## Human SH-SY5Y neuroblastoma cells with doxycycline-induced ZNF746: CDDO-Me versus no CDDO-Me

SH-SY5Y neuroblastoma cells carrying a doxycycline-inducible ZNF746 (PARIS) construct were induced with doxycycline and then treated with CDDO-Me or left without it. ZNF746 is a zinc finger transcription factor linked to Parkinson's disease that binds NRF2 and its partner MAFG and dampens NRF2-driven transcription. CDDO-Me is a synthetic triterpenoid that modifies KEAP1 cysteines, stabilizing NRF2 and switching on its antioxidant and detoxification genes. Proteins were measured by targeted parallel reaction monitoring against heavy-isotope peptide standards, so only a preselected panel of roughly 65 proteins, mostly NRF2 pathway members, is covered.

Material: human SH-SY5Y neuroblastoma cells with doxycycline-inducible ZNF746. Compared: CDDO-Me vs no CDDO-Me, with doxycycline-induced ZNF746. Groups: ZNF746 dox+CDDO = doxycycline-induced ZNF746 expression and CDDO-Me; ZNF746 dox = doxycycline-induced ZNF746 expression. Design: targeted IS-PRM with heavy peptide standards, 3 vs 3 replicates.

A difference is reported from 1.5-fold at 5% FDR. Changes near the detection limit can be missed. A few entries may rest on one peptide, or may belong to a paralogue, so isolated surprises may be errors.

Of 65 proteins tested, 9 were higher and 1 lower in “ZNF746 dox+CDDO” than in “ZNF746 dox”.

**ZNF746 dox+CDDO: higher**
- Heme oxygenase 1 (HMOX1)  24-fold, 3/3 agree, q=6e-05
- Cystine/glutamate transporter (SLC7A11)  2.3-fold, 3/3 agree, q=0.01
- NAD(P)H dehydrogenase [quinone] 1 (NQO1)  2.1-fold, 3/3 agree, q=4e-05
- Glutamate--cysteine ligase regulatory subunit (GCLM)  1.9-fold, 3/3 agree, q=4e-05
- DnaJ homolog subfamily B member 4 (DNAJB4)  1.7-fold, 3/3 agree, q=0.0006
- Sulfiredoxin-1 (SRXN1)  1.6-fold, 3/3 agree, q=0.006
- Transcription regulator protein BACH1 (BACH1)  1.6-fold, 3/3 agree, q=0.007
- AKR1C[134]  1.6-fold, 3/3 agree, q=0.01
- Thioredoxin reductase 1, cytoplasmic (TXNRD1)  1.6-fold, 3/3 agree, q=0.001

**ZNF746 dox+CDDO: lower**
- NR2F6  2-fold, 3/3 agree, q=0.0002

Most of the proteins that rise with CDDO-Me are classic NRF2 targets: heme oxygenase 1 by far the most, followed by the cystine/glutamate transporter SLC7A11, NQO1, the glutathione synthesis subunit GCLM, sulfiredoxin, thioredoxin reductase 1 and the AKR1C enzymes. The nuclear receptor NR2F6 falls about twofold. This shows that CDDO-Me still activates NRF2 target genes while ZNF746 is induced. Because the assay targets a chosen panel rather than the whole proteome, the list cannot show changes outside that panel.